Title: Proteome of wild-type Methylotuvimicrobium alcaliphilum 20Z grown on methane, 24 h

Methylotuvimicrobium alcaliphilum is a haloalkaliphilic gammaproteobacterial methanotroph that grows on methane as a carbon and energy source. Methane is oxidised to methanol by particulate methane monooxygenase and then to formaldehyde by methanol dehydrogenase. Formaldehyde is assimilated through the ribulose monophosphate cycle. This sample is the parent strain grown in batch culture under a methane–air atmosphere and harvested after 24 hours. It served as the reference for a strain evolved to tolerate rhamnolipid biosurfactants.

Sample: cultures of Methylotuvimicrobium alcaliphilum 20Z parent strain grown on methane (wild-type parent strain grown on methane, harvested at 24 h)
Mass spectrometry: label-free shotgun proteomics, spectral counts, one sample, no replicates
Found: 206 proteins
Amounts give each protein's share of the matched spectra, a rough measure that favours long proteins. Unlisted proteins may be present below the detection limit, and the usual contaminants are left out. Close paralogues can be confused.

Particulate methane monooxygenase, B subunit (pmoB): 90000 ppm; Chaperonin GroEL (groL): 62000 ppm; Methanol dehydrogenase, large subunit (mxaF): 49000 ppm; Elongation factor Tu (tufB): 48000 ppm; Transketolase (tkt): 23000 ppm; Glutamine synthetase (glnA): 23000 ppm; Chaperone protein DnaK (dnaK): 23000 ppm; 30S ribosomal protein S1 (rpsA): 21000 ppm; Uncharacterized protein (MEALZ_4035): 20000 ppm; Uncharacterized protein (MEALZ_1979): 18000 ppm; Fructose-bisphosphate aldolase (fbaA): 14000 ppm; Elongation factor G (fusA): 13000 ppm; Nitrate ABC transporter, ATPase subunits C and D (MEALZ_2284): 13000 ppm; Thioredoxin peroxidase (tsaA): 13000 ppm; Transaldolase (tal): 13000 ppm; Elongation factor Ts (tsf): 13000 ppm; Large ribosomal subunit protein uL1 (rplA): 12000 ppm; 3-hexulose-6-phosphate synthase (hps1): 12000 ppm; DNA-directed RNA polymerase subunit beta' (rpoC): 11000 ppm; Methylamine utilization protein MauG (MEALZ_2671): 11000 ppm; Large ribosomal subunit protein uL5 (rplE): 11000 ppm; Chaperone protein HtpG (htpG): 9800 ppm.
Large ribosomal subunit protein uL6 (rplF): 9400 ppm; Large ribosomal subunit protein bL25 (rplY): 9300 ppm; Glyceraldehyde-3-phosphate dehydrogenase (gap): 9200 ppm; Na(+)-translocating NADH-quinone reductase subunit F (nqrF): 8800 ppm; Particulate methane monooxygenase, C subunit (pmoC): 8800 ppm; DNA-directed RNA polymerase subunit alpha (rpoA): 8600 ppm; Serine-glyoxylate aminotransferase (sgaA): 8300 ppm; Na(+)-translocating NADH-quinone reductase subunit C (nqrC): 8200 ppm; Enolase (eno): 8000 ppm; Large ribosomal subunit protein uL4 (rplD): 7900 ppm; 5,6,7,8-tetrahydromethanopterin hydro-lyase (fae2): 7600 ppm; Malyl-CoA lyase (mclA1): 7400 ppm; 3-hexulose-6-phosphate isomerase (hpi1): 7100 ppm; Polyribonucleotide nucleotidyltransferase (pnp): 7000 ppm; Protein translocase subunit SecA (secA): 6900 ppm; Small ribosomal subunit protein uS4 (rpsD): 6900 ppm; peptidylprolyl isomerase (MEALZ_1838): 6800 ppm; Small ribosomal subunit protein uS7 (rpsG): 6700 ppm; Transketolase domain protein (tkt2): 6700 ppm; Small ribosomal subunit protein uS2 (rpsB): 6600 ppm; Thioredoxin (trxA): 6600 ppm; Nitrogen regulatory protein P-II 2 (glnK): 6500 ppm.
Trigger factor (tig): 6400 ppm; Competence protein ComEA helix-hairpin-helix repeat protein (MEALZ_0383): 6100 ppm; DNA-directed RNA polymerase subunit beta (rpoB): 5900 ppm; OmpA-like domain-containing protein (MEALZ_0586): 5900 ppm; Ketol-acid reductoisomerase (NADP(+)) (ilvC): 5700 ppm; Diaminobutyrate--2-oxoglutarate transaminase (ectB): 5400 ppm; Large ribosomal subunit protein uL14 (rplN): 5300 ppm; ATP synthase gamma chain (atpG): 5300 ppm; Large ribosomal subunit protein uL10 (rplJ): 5200 ppm; Na(+)-translocating NADH-quinone reductase subunit A (nqrA): 5200 ppm; Exosortase system-associated protein, TIGR04073 family (MEALZ_0585): 5100 ppm; DNA-binding protein HU-beta (NS1) (HU-1) (hupB): 4600 ppm; Transmembrane protein (MEALZ_3950): 4600 ppm; Porin (MEALZ_0545): 4500 ppm; Large ribosomal subunit protein bL9 (rplI): 4500 ppm; Large ribosomal subunit protein bL19 (rplS): 4400 ppm; Co-chaperonin GroES (groS): 4300 ppm; Elongation factor P (efp): 4200 ppm; Large ribosomal subunit protein uL2 (rplB): 4100 ppm; Large ribosomal subunit protein bL12 (rplL): 4100 ppm; MxaD-like protein, involved in methanol oxidation (mxaD): 4000 ppm; Superoxide dismutase (sodB): 3800 ppm.
Signal recognition particle protein (ffh): 3700 ppm; CBS domain containing membrane protein (MEALZ_3531): 3600 ppm; Phosphoglycerate kinase (pgk): 3500 ppm; Adenosylhomocysteinase (ahcY): 3500 ppm; Energy-dependent translational throttle protein EttA (ettA): 3500 ppm; Cytochrome c-L (mxaG): 3400 ppm; Protein HflK (hflK): 3400 ppm; EF-hand domain-containing protein (MEALZ_0971): 3300 ppm; Large ribosomal subunit protein uL15 (rplO): 3200 ppm; Large ribosomal subunit protein uL29 (rpmC): 3200 ppm; Pyruvate dehydrogenase E1 component (pdhA): 3200 ppm; Translation initiation factor IF-2 (infB): 3100 ppm; Metal-binding protein smbP (Modular protein) (MEALZ_1621): 3000 ppm; Small ribosomal subunit protein uS13 (rpsM): 2700 ppm; Lipoprotein (MEALZ_1223): 2700 ppm; Large ribosomal subunit protein bL21 (rplU): 2600 ppm; Small ribosomal subunit protein uS10 (rpsJ): 2600 ppm; Transcription termination factor Rho (rho): 2500 ppm; Pyrophosphate--fructose 6-phosphate 1-phosphotransferase (pfp): 2500 ppm; Transcription termination/antitermination protein NusG (nusG): 2500 ppm; Large ribosomal subunit protein uL22 (rplV): 2500 ppm; Peptidase S41A, C-terminal protease (MEALZ_0439): 2400 ppm.
1-(5-phosphoribosyl)-5-[(5-phosphoribosylamino)methylideneamino] imidazole-4-carboxamide isomerase (hisA): 2400 ppm; Aspartate--tRNA(Asp/Asn) ligase (aspS): 2400 ppm; Small ribosomal subunit protein uS3 (rpsC): 2400 ppm; Cyanate hydratase (cynS): 2300 ppm; Nitrite reductase (nirB): 2300 ppm; Uncharacterized protein (MEALZ_1478): 2300 ppm; Small ribosomal subunit protein bS18 (rpsR): 2200 ppm; S-adenosylmethionine synthase (metK): 2200 ppm; Uncharacterized protein (MEALZ_0170): 2200 ppm; Uncharacterized protein (MEALZ_1111): 2200 ppm; Protein RecA (recA): 2200 ppm; Large ribosomal subunit protein uL24 (rplX): 2100 ppm; 2,3,4,5-tetrahydropyridine-2,6-dicarboxylate N-succinyltransferase (dapD): 2100 ppm; Tat pathway signal sequence domain protein (MEALZ_2282): 2100 ppm; Small ribosomal subunit protein bS21 (rpsU): 2000 ppm; Glutamate synthase (NADPH) (glt): 1900 ppm; Outer membrane chaperone Skp (OmpH) (MEALZ_3125): 1900 ppm; Pyruvate, phosphate dikinase (PPDK): 1900 ppm; Aconitate hydratase B (acnB): 1900 ppm; ATP-dependent protease ATPase subunit HslU (hslU): 1900 ppm; Alginate export domain-containing protein (MEALZ_2285): 1900 ppm; Periplasmic chaperone PpiD (MEALZ_3044): 1800 ppm.
Particulate methane monooxygenase, A subunit (pmoA): 1800 ppm; Small ribosomal subunit protein uS8 (rpsH): 1800 ppm; MxaD protein (MEALZ_1491): 1800 ppm; Cytochrome c oxidase subunit 2 (ctaC): 1600 ppm; Triosephosphate isomerase (tpiA): 1600 ppm; Cytochrome c1 (petC): 1600 ppm; Lon protease (lon): 1500 ppm; Succinate--CoA ligase (mtkA): 1400 ppm; Dihydrolipoyl dehydrogenase (pdhD): 1400 ppm; Large ribosomal subunit protein uL16 (rplP): 1400 ppm; Ribosome-recycling factor (frr): 1400 ppm; Large ribosomal subunit protein uL3 (rplC): 1300 ppm; Small ribosomal subunit protein bS6 (rpsF): 1300 ppm; Uncharacterized protein (MEALZ_0105): 1300 ppm; Ubiquinol-cytochrome c reductase iron-sulfur subunit (petA): 1200 ppm; CRISPR-associated protein Csd2 (MEALZ_1349): 1200 ppm; Polysaccharide export outer membrane protein (MEALZ_1424): 1200 ppm; Phenazine biosynthesis protein PhzF family (MEALZ_1277): 1200 ppm; 3-isopropylmalate dehydratase small subunit (leuD): 1200 ppm; Acetolactate synthase small subunit (ilvH): 1100 ppm; Na(+)-translocating NADH-quinone reductase subunit B (nqrB): 1100 ppm; Large ribosomal subunit protein uL18 (rplR): 1100 ppm.
ATP synthase subunit delta (atpH): 1100 ppm; 3-oxoacyl-[acyl-carrier-protein] synthase 1 (fabB): 1100 ppm; 3-isopropylmalate dehydrogenase (leuB): 1100 ppm; Exosortase system-associated protein, TIGR04073 family (MEALZ_1981): 1100 ppm; Integration host factor subunit alpha (ihfA): 1100 ppm; Cold shock protein, RNA helicase co-factor, RNA co-chaperone (csp): 1100 ppm; Chaperone protein ClpB (clpB): 1100 ppm; Multicopper oxidase type 3 (MEALZ_2966): 1100 ppm; Translation initiation factor IF-3 (infC): 1100 ppm; Oxidoreductase, thiamine diP-binding and 4Fe-4S cluster binding protein (MEALZ_3939): 1100 ppm; Probable cytosol aminopeptidase (pepA): 1100 ppm; Ribulose-phosphate 3-epimerase (ppe): 1100 ppm; Large ribosomal subunit protein bL20 (rplT): 1100 ppm; Cytochrome c family protein (MEALZ_1822): 990 ppm; Transcription termination/antitermination protein NusA (nusA): 990 ppm; Winged helix-turn-helix domain-containing protein (MEALZ_1813): 990 ppm; UTP--glucose-1-phosphate uridylyltransferase (galU): 990 ppm; Formate/nitrate transporter (MEALZ_1280): 990 ppm; NAD(P)-dependent methylene tetrahydromethanopterin dehydrogenase (mtdB): 990 ppm; Dehydrogenase xoxF (xoxF): 990 ppm; Large ribosomal subunit protein uL11 (rplK): 990 ppm; Small ribosomal subunit protein uS11 (rpsK): 990 ppm.
Methanol dehydrogenase [cytochrome c] subunit 2 (mxaI): 880 ppm; Uncharacterized protein (MEALZ_2806): 880 ppm; Recombination-associated protein RdgC (rdgC): 880 ppm; Methyl-accepting chemotaxis sensory transducer (MEALZ_2939): 880 ppm; Methyl-accepting chemotaxis sensory transducer with Pas/Pac sensor (MEALZ_2872): 880 ppm; Large ribosomal subunit protein bL17 (rplQ): 880 ppm; Fimbrial protein ecpC (ecpC): 770 ppm; Binding-protein-dependent transport systems inner membrane component (MEALZ_2283): 770 ppm; Carbamoyl phosphate synthase large chain (carB): 770 ppm; Cell shape-determining protein MreB (mreB): 770 ppm; Small ribosomal subunit protein uS5 (rpsE): 770 ppm; Large ribosomal subunit protein uL13 (rplM): 770 ppm; Oxidoreductase domain protein (MEALZ_1134): 660 ppm; Protein translocase subunit SecD (secD): 660 ppm; Thiol-disulfide isomerase and thioredoxin (MEALZ_4019): 660 ppm; Argininosuccinate synthase (argG): 660 ppm; Ammonium transporter (MEALZ_0858): 660 ppm; Peptidyl-prolyl cis-trans isomerase (MEALZ_3147): 660 ppm; Small ribosomal subunit protein bS20 (rpsT): 660 ppm; Adenylate kinase (adk): 660 ppm; Small ribosomal subunit protein uS17 (rpsQ): 660 ppm; DnaK-related protein (MEALZ_1128): 660 ppm.
Uncharacterized protein (MEALZ_2222): 660 ppm; Dihydroxy-acid dehydratase (ilvD): 660 ppm; Transcription elongation factor GreA (greA): 660 ppm; Biotin carboxylase (accC): 550 ppm; 2,3-bisphosphoglycerate-independent phosphoglycerate mutase (pgm3): 550 ppm; TIGR00341 family protein (MEALZ_1683): 550 ppm; Enoyl-[acyl-carrier-protein] reductase (fabI): 550 ppm; Ancillary SecYEG translocon subunit/Cell division coordinator CpoB TPR domain-containing protein (MEALZ_1420): 440 ppm; Cytoplasmic protein,SciH (sciH): 440 ppm; Septum site-determining protein MinD (minD): 440 ppm; Phage shock protein A (IM30), suppresses sigma54-dependent transcription (MEALZ_0621): 440 ppm; Alpha-1,4 glucan phosphorylase (ggp): 440 ppm; Signal transduction protein with CBS domains (MEALZ_2225): 440 ppm; FlgO domain-containing protein (MEALZ_2474): 440 ppm; Succinate--CoA ligase (mtkB): 440 ppm; (S)-ureidoglycine aminohydrolase cupin domain-containing protein (MEALZ_1076): 440 ppm; Pyrroline-5-carboxylate reductase (proC): 440 ppm; Phenylacetate--CoA ligase (MEALZ_2705): 330 ppm; Lipoprotein (MEALZ_1888): 330 ppm; Protein GrpE (grpE): 330 ppm; Hydroxylamine oxidoreductase (hao): 330 ppm; Cytochrome b (petB): 330 ppm.
Large ribosomal subunit protein bL28 (rpmB): 330 ppm; FimV N-terminal domain protein (MEALZ_3525): 330 ppm; Branched-chain-amino-acid aminotransferase (ilvE): 330 ppm; Lipoprotein (MEALZ_0305): 330 ppm; SPOR domain-containing protein (MEALZ_3621): 330 ppm; MxaK protein involved in methanol oxidation (mxaK): 330 ppm; Small ribosomal subunit protein uS9 (rpsI): 330 ppm; Small ribosomal subunit protein uS15 (rpsO): 330 ppm.

The particulate methane monooxygenase B subunit (PmoB) ranks first, and the large subunit of methanol dehydrogenase (MxaF) is also near the top, reflecting how much of the cell is devoted to the first steps of methane oxidation. The ribulose monophosphate cycle enzymes 3-hexulose-6-phosphate synthase and isomerase rank high, as do transketolase and transaldolase, alongside GroEL, elongation factor Tu and ribosomal proteins. Values are shares of total spectral counts, not absolute amounts.